## LOC100811089 3-phosphoshikimate 1-carboxyvinyltransferase, Glycine max

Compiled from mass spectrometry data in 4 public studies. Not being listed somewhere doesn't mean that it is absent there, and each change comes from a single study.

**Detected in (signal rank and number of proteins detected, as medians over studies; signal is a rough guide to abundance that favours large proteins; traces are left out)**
leaf [no. 1100 of 7200 (1 study)]
root [no. 1200 of 5500 (1 study)]
alternative protein food [no. 1300 of 4300 (1 study)]
seed [no. 1600 of 3500 (1 study)]